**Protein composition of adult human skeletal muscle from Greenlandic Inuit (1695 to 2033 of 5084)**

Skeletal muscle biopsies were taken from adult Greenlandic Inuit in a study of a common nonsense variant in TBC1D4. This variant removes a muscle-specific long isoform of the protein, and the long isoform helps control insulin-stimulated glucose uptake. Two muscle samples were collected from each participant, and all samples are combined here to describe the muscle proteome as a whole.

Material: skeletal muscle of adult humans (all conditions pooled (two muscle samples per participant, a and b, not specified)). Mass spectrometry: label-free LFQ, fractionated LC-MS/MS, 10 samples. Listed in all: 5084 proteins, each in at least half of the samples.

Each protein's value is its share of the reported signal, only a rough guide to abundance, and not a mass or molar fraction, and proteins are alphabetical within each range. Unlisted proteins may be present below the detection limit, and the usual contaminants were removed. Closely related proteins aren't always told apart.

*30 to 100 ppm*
gene,description
ABCA13,ATP-binding cassette sub-family A member 13
ACP1,Low molecular weight phosphotyrosine protein phosphatase
ADCY9,Adenylate cyclase type 9
AFF1,AF4/FMR2 family member 1
AFG2B,ATPase family gene 2 protein homolog B
ALDH3A2,Aldehyde dehydrogenase family 3 member A2
ANKRD26P1,Putative ankyrin repeat domain-containing protein 26-like protein
ATP2A3,Sarcoplasmic/endoplasmic reticulum calcium ATPase 3
ATP6V0A1,V-type proton ATPase 116 kDa subunit a 1
BCAR1,Breast cancer anti-estrogen resistance protein 1
BLVRA,Biliverdin reductase A
BNIP5,Protein BNIP5
BRD2,Bromodomain-containing protein 2
BRWD3,Bromodomain and WD repeat-containing protein 3
C7orf25,UPF0415 protein C7orf25
CD151,CD151 antigen
CES1,Liver carboxylesterase 1
CNRIP1,CB1 cannabinoid receptor-interacting protein 1
CSPG4,Chondroitin sulfate proteoglycan 4
CUL5,Cullin-5
DBI,Acyl-CoA-binding protein
DEK,Protein DEK
DHRS7,Dehydrogenase/reductase SDR family member 7
DHRS7B,Dehydrogenase/reductase SDR family member 7B
EIF2S3/EIF2S3B,Eukaryotic translation initiation factor 2 subunit 3
ENOPH1,Enolase-phosphatase E1
EPB41L1,Band 4.1-like protein 1
ERAP1,Endoplasmic reticulum aminopeptidase 1
FAM117B,Protein FAM117B
FBXL19,F-box/LRR-repeat protein 19
FKBP15,FK506-binding protein 15
FNDC3B,Fibronectin type III domain-containing protein 3B
FSIP2,Fibrous sheath-interacting protein 2
GLOD4,Glyoxalase domain-containing protein 4
GPATCH8,G patch domain-containing protein 8
GPS1,COP9 signalosome complex subunit 1
GSR,"Glutathione reductase, mitochondrial"
HACD3,Very-long-chain (3R)-3-hydroxyacyl-CoA dehydratase 3
HDHD5,Haloacid dehalogenase-like hydrolase domain-containing 5
HELZ2,3'-5' exoribonuclease HELZ2
HERC1,Probable E3 ubiquitin-protein ligase HERC1
HOXB3,Homeobox B3
HSPA12A,Heat shock 70 kDa protein 12A
IGKV3-15,Immunoglobulin kappa variable 3-15
IGKV3-20,Immunoglobulin kappa variable 3-20
IMPDH2,Inosine-5'-monophosphate dehydrogenase 2
LAMA5,Laminin subunit alpha-5
LRRK2,Leucine-rich repeat serine/threonine-protein kinase 2
MAGT1,Dolichyl-diphosphooligosaccharide--protein glycosyltransferase subunit MAGT1
MAST1,Microtubule-associated serine/threonine-protein kinase 1
METAP2,Methionine aminopeptidase 2
MRPL21,Large ribosomal subunit protein bL21m
MYL12B/MYL12A,Myosin regulatory light chain 12B
MYLK,"Myosin light chain kinase, smooth muscle"
MYO10,Unconventional myosin-X
NANS,N-acetylneuraminate-9-phosphate synthase
NAV2,Neuron navigator 2
NDUFC1,"NADH dehydrogenase [ubiquinone] 1 subunit C1, mitochondrial"
NT5C1A,Cytosolic 5'-nucleotidase 1A
OVCA2,Esterase OVCA2
OXSR1,Serine/threonine-protein kinase OSR1
PABPN1/BCL2L2,Polyadenylate-binding protein 2
PANK4,4'-phosphopantetheine phosphatase
PELO,Protein pelota homolog
PGAM1,Phosphoglycerate mutase 1
PGRMC2,Membrane-associated progesterone receptor component 2
PIP4K2B,Phosphatidylinositol 5-phosphate 4-kinase type-2 beta
PLD3,5'-3' exonuclease PLD3
PLIN2,Perilipin-2
PNMA8B,Paraneoplastic antigen-like protein 8B
POTEF,POTE ankyrin domain family member F
PRKCD,Protein kinase C delta type
PSMC3,26S proteasome regulatory subunit 6A
PSMD7,26S proteasome non-ATPase regulatory subunit 7
RALY,RNA-binding protein Raly
RPL35A,Large ribosomal subunit protein eL33
RRP9,U3 small nucleolar RNA-interacting protein 2
RTCA,RNA 3'-terminal phosphate cyclase
RUFY1,RUN and FYVE domain-containing protein 1
SARS2,"Serine--tRNA ligase, mitochondrial"
SCRN2,Secernin-2
SEPTIN10,Septin-10
SFPQ,"Splicing factor, proline- and glutamine-rich"
SIRT5,"NAD-dependent protein deacylase sirtuin-5, mitochondrial"
SLC25A5,ADP/ATP translocase 2
SMIM20,Small integral membrane protein 20
SMOC1,SPARC-related modular calcium-binding protein 1
SRPK3,SRSF protein kinase 3
TGFBI,Transforming growth factor-beta-induced protein ig-h3
UBE4B,Ubiquitin conjugation factor E4 B
USP54,Ubiquitin carboxyl-terminal hydrolase 54
VPS11,Vacuolar protein sorting-associated protein 11 homolog
VPS8,Vacuolar protein sorting-associated protein 8 homolog
WDR5,WD repeat-containing protein 5
WDR91,WD repeat-containing protein 91
ZNF106,Zinc finger protein 106

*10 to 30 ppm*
symbol,protein
A1BG,Alpha-1B-glycoprotein
AARS2,"Alanine--tRNA ligase, mitochondrial"
ABCC9,ATP-binding cassette sub-family C member 9
ABLIM3,Actin-binding LIM protein 3
ACLY,ATP-citrate synthase
ACTBL2,Beta-actin-like protein 2
ACY1,Aminoacylase-1
AMBP,Protein AMBP
AMPD3,AMP deaminase 3
ANK1,Ankyrin-1
ANKS6,Ankyrin repeat and SAM domain-containing protein 6
ARCN1,Coatomer subunit delta
ARF4,ADP-ribosylation factor 4
ARHGEF7,Rho guanine nucleotide exchange factor 7
ARMCX1,Armadillo repeat-containing X-linked protein 1
ARMH3,Armadillo-like helical domain-containing protein 3
ASS1,Argininosuccinate synthase
ATP5ME,"ATP synthase F(0) complex subunit e, mitochondrial"
ATXN7,Ataxin-7
B4DLN1,Mitochondrial dicarboxylate carrier
BAG1,BAG family molecular chaperone regulator 1
BCL2L13,Bcl-2-like protein 13
BIRC6,Dual E2 ubiquitin-conjugating enzyme/E3 ubiquitin-protein ligase BIRC6
BLTP2,Bridge-like lipid transfer protein family member 2
C11orf54,Ester hydrolase C11orf54
C1R,Complement C1r subcomponent
CACNB3,Voltage-dependent L-type calcium channel subunit beta-3
CAND1,Cullin-associated NEDD8-dissociated protein 1
CAP1,Adenylyl cyclase-associated protein 1
CBR4,3-oxoacyl-[acyl-carrier-protein] reductase
CCDC124,Coiled-coil domain-containing protein 124
CD44,CD44 antigen
CDC37,Hsp90 co-chaperone Cdc37
CDH15,Cadherin-15
CDV3,Protein CDV3 homolog
CENPV,Centromere protein V
CHD9,Chromodomain-helicase-DNA-binding protein 9
CLU,Clusterin
CNBP,CCHC-type zinc finger nucleic acid binding protein
CNDP2,Cytosolic non-specific dipeptidase
COBL,Protein cordon-bleu
COG1,Conserved oligomeric Golgi complex subunit 1
COG8,Conserved oligomeric Golgi complex subunit 8
COL4A5,Collagen alpha-5(IV) chain
COPS2,COP9 signalosome complex subunit 2
COPS4,COP9 signalosome complex subunit 4
COPS7A,COP9 signalosome complex subunit 7a
CPNE1,Copine-1
CPSF7,Cleavage and polyadenylation specificity factor subunit 7
CRKL,Crk-like protein
CSE1L,Exportin-2
CTHRC1,Collagen triple helix repeat-containing protein 1
CUL1,Cullin-1
CYB5B,Cytochrome b5 type B
CYRIB,CYFIP-related Rac1 interactor B
DAP3,Small ribosomal subunit protein mS29
DBN1,Drebrin
DDOST,Dolichyl-diphosphooligosaccharide--protein glycosyltransferase 48 kDa subunit
DDX1,ATP-dependent RNA helicase DDX1
DDX17,Probable ATP-dependent RNA helicase DDX17
DDX19A,ATP-dependent RNA helicase DDX19A
DHX57,Putative ATP-dependent RNA helicase DHX57
DNAJA4,DnaJ homolog subfamily A member 4
DNAJC10,DnaJ homolog subfamily C member 10
DNMT1,DNA (cytosine-5)-methyltransferase 1
DNPEP,Aspartyl aminopeptidase
DYNLL1/DYNLL2,"Dynein light chain 1, cytoplasmic"
ECPAS,Proteasome adapter and scaffold protein ECM29
EFTUD2,116 kDa U5 small nuclear ribonucleoprotein component
EGFLAM,Pikachurin
EHD4,EH domain-containing protein 4
EIF1AD,Probable RNA-binding protein EIF1AD
EIF3B,Eukaryotic translation initiation factor 3 subunit B
EIF3J,Eukaryotic translation initiation factor 3 subunit J
EIF3K,Eukaryotic translation initiation factor 3 subunit K
EIF3L,Eukaryotic translation initiation factor 3 subunit L
EIF4E2,Eukaryotic translation initiation factor 4E type 2
EIF5,Eukaryotic translation initiation factor 5
EMC3,ER membrane protein complex subunit 3
EPB41,Protein 4.1
EXOC1,Exocyst complex component 1
F2,Prothrombin
FAP,Prolyl endopeptidase FAP
FARSA,Phenylalanine--tRNA ligase alpha subunit
FCSK,L-fucose kinase
FGD4,"FYVE, RhoGEF and PH domain-containing protein 4"
FN1,Fibronectin
GALNT2,Polypeptide N-acetylgalactosaminyltransferase 2
GANAB,Neutral alpha-glucosidase AB
GAPVD1,GTPase-activating protein and VPS9 domain-containing protein 1
GIPC1,PDZ domain-containing protein GIPC1
GLYR1,Cytokine-like nuclear factor N-PAC
GMFB,Glia maturation factor beta
GNA13,Guanine nucleotide-binding protein subunit alpha-13
GNPAT,Dihydroxyacetone phosphate acyltransferase
GOLGA5,Golgin subfamily A member 5
GOPC,Golgi-associated PDZ and coiled-coil motif-containing protein
GSTM4,Glutathione S-transferase Mu 4
HBG1,Hemoglobin subunit gamma-1
HDGF,Hepatoma-derived growth factor
HECTD1,E3 ubiquitin-protein ligase HECTD1
HERC2,E3 ubiquitin-protein ligase HERC2
HK2,Hexokinase-2
HNRNPL,Heterogeneous nuclear ribonucleoprotein L
HNRNPR,Heterogeneous nuclear ribonucleoprotein R
HOMER2,Homer protein homolog 2
HOOK1,Protein Hook homolog 1
HTRA2,"Serine protease HTRA2, mitochondrial"
IDE,Insulin-degrading enzyme
IGHV4-38-2/IGHV4-30-4/IGHV4-61/…,Immunoglobulin heavy variable 4-38-2
INPP4A,Inositol polyphosphate-4-phosphatase type I A
INTS1,Integrator complex subunit 1
IPO5,Importin-5
ISOC1,Isochorismatase domain-containing protein 1
ITCH,E3 ubiquitin-protein ligase Itchy homolog
ITIH5,Inter-alpha-trypsin inhibitor heavy chain H5
KALRN,Kalirin
KBTBD13,Kelch repeat and BTB domain-containing protein 13
KIF11,Kinesin-like protein KIF11
KIF13A,Kinesin-like protein KIF13A
KMT2C,Histone-lysine N-methyltransferase 2C
LAMA3,Laminin subunit alpha-3
LAMA4,Laminin subunit alpha-4
LASP1,LIM and SH3 domain protein 1
LCLAT1,Lysocardiolipin acyltransferase 1
LMAN1,Protein ERGIC-53
LNPK,Endoplasmic reticulum junction formation protein lunapark
MAP7D1,MAP7 domain-containing protein 1
MAPDA,N6-Methyl-AMP deaminase
MAPK1,Mitogen-activated protein kinase 1
MAPK14,Mitogen-activated protein kinase 14
MCM2,DNA replication licensing factor MCM2
MDN1,Midasin
MDP1,Magnesium-dependent phosphatase 1
MMS19,MMS19 nucleotide excision repair protein homolog
MMUT,"Methylmalonyl-CoA mutase, mitochondrial"
MRPL13,Large ribosomal subunit protein uL13m
MRPS24,Small ribosomal subunit protein uS3m
MT-ND1,NADH-ubiquinone oxidoreductase chain 1
MTMR6,"Phosphatidylinositol-3,5-bisphosphate 3-phosphatase MTMR6"
NADK2,"NAD kinase 2, mitochondrial"
NAGK,N-acetyl-D-glucosamine kinase
NAMPT,Nicotinamide phosphoribosyltransferase
NAP1L1,Nucleosome assembly protein 1-like 1
NAPA,Alpha-soluble NSF attachment protein
NAT10,RNA cytidine acetyltransferase
NCLN,BOS complex subunit NCLN
NDUFB9,NADH dehydrogenase [ubiquinone] 1 beta subcomplex subunit 9
NDUFS5,NADH dehydrogenase [ubiquinone] iron-sulfur protein 5
NEO1,Neogenin
NFIC,Nuclear factor 1 C-type
NIT2,Omega-amidase NIT2
NMI,N-myc-interactor
NOC2L,Nucleolar complex protein 2 homolog
NPEPL1,Probable aminopeptidase NPEPL1
NQO2,Ribosyldihydronicotinamide dehydrogenase [quinone]
NUBP2,"NUBP iron-sulfur cluster assembly factor 2, cytosolic"
NUMA1,Nuclear mitotic apparatus protein 1
OLFML1,Olfactomedin-like protein 1
ORM2,Alpha-1-acid glycoprotein 2
OSBP2,Oxysterol-binding protein 2
OSBPL10,Oxysterol-binding protein-related protein 10
OSGIN2,Oxidative stress-induced growth inhibitor 2
OTUB1,Ubiquitin thioesterase OTUB1
PCDH8,Protocadherin-8
PCNT,Pericentrin
PHRF1,PHD and RING finger domain-containing protein 1
PHYKPL,5-phosphohydroxy-L-lysine phospho-lyase
PLCD4,"1-phosphatidylinositol 4,5-bisphosphate phosphodiesterase delta-4"
POLR1A,DNA-directed RNA polymerase I subunit RPA1
PPP1R2/PPP1R2B,Protein phosphatase inhibitor 2
PPP1R27,Protein phosphatase 1 regulatory subunit 27
PRELP,Prolargin
PREPL,Prolyl endopeptidase-like
PRG2,Bone marrow proteoglycan
PRKAA2,5'-AMP-activated protein kinase catalytic subunit alpha-2
PRKG1,cGMP-dependent protein kinase 1
PRXL2A,Peroxiredoxin-like 2A
PSAP,Prosaposin
PSMB2,Proteasome subunit beta type-2
PSMC2,26S proteasome regulatory subunit 7
PSMC4,26S proteasome regulatory subunit 6B
PSMD14,26S proteasome non-ATPase regulatory subunit 14
PSMD9,26S proteasome non-ATPase regulatory subunit 9
RAB10,Ras-related protein Rab-10
RAB33B/RAB33A,Ras-related protein Rab-33B
RBBP7,Histone-binding protein RBBP7
RBM15,RNA-binding protein 15
RMDN1,Regulator of microtubule dynamics protein 1
RNPS1,RNA-binding protein with serine-rich domain 1
RPAP1,RNA polymerase II-associated protein 1
RPL12,Large ribosomal subunit protein uL11
RPL28,Large ribosomal subunit protein eL28
RPL34,Large ribosomal subunit protein eL34
RPS23,Small ribosomal subunit protein uS12
RPS6KB2,Ribosomal protein S6 kinase beta-2
RSPH3,Radial spoke head protein 3 homolog
RSPO3,R-spondin-3
SARS1,"Serine--tRNA ligase, cytoplasmic"
SEC22B,Vesicle-trafficking protein SEC22b
SEMA6D,Semaphorin-6D
SERPINA3,Alpha-1-antichymotrypsin
SHC1,SHC-transforming protein 1
SIRT2,NAD-dependent protein deacetylase sirtuin-2
SMARCA2,SWI/SNF-related matrix-associated actin-dependent regulator of chromatin subfamily A member 2
SMS,Spermine synthase
SMYD2,N-lysine methyltransferase SMYD2
SNTB1,Beta-1-syntrophin
SON,Protein SON
SORBS1,Sorbin and SH3 domain-containing protein 1
SOX4,Transcription factor SOX-4
SPAG1,Sperm-associated antigen 1
SPTAN1,"Spectrin alpha chain, non-erythrocytic 1"
SPTLC2,Serine palmitoyltransferase 2
SQOR,"Sulfide:quinone oxidoreductase, mitochondrial"
STK38,Serine/threonine-protein kinase 38
SYNC,Syncoilin
SYPL1,Synaptophysin-like protein 1
THAP11,THAP domain-containing protein 11
TMED10,Transmembrane emp24 domain-containing protein 10
TMEM200C,Transmembrane protein 200C
TMEM43,Transmembrane protein 43
TMX4,Thioredoxin-related transmembrane protein 4
TOP2A,DNA topoisomerase 2-alpha
TOPBP1,DNA topoisomerase 2-binding protein 1
TOR1A,Torsin-1A
TPSAB1/TPSB2,Tryptase alpha/beta-1
TRAPPC4,Trafficking protein particle complex subunit 4
TRIM32,E3 ubiquitin-protein ligase TRIM32
TRIM54,Tripartite motif-containing protein 54
TRPM3,Transient receptor potential cation channel subfamily M member 3
UBE2M,NEDD8-conjugating enzyme Ubc12
UBE3C,Ubiquitin-protein ligase E3C
UBXN7,UBX domain-containing protein 7
UTP20,Small subunit processome component 20 homolog
VCPIP1,Deubiquitinating protein VCPIP1
VIPR1,Vasoactive intestinal polypeptide receptor 1
VPS25,Vacuolar protein-sorting-associated protein 25
XRCC5,X-ray repair cross-complementing protein 5
YARS1,"Tyrosine--tRNA ligase, cytoplasmic"
ZHX2,Zinc fingers and homeoboxes protein 2
ZNF609,Zinc finger protein 609
ZNF646,Zinc finger protein 646